## ABCB10 ATP binding cassette subfamily B member 10, Sus scrofa [F1RG41]

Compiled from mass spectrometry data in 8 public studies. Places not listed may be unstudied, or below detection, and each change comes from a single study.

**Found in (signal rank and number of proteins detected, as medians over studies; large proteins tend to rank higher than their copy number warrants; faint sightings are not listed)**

- anterior pituitary cells — #890 of 6400 (1 study)
- jejunum — #1300 of 3500 (1 study)
- ileum — #1500 of 3300 (1 study)
- pancreatic ductal organoids — #2500 of 8300 (1 study)
- kidney — #1800 of 3300 (1 study)
- distal colon — #1800 of 3200 (1 study)
- left atrium — #2700 of 5200 (1 study)
- duodenum — #2200 of 3500 (1 study)
- endometrium — #2800 of 5100 (1 study)
- left ventricle — #2800 of 5000 (1 study)
- right atrium — #2900 of 5200 (1 study)
- cecum — #2400 of 3500 (1 study)
- right ventricle — #3000 of 5000 (1 study)
- lung — #3700 of 6100 (1 study)
- liver — #3800 of 5600 (1 study)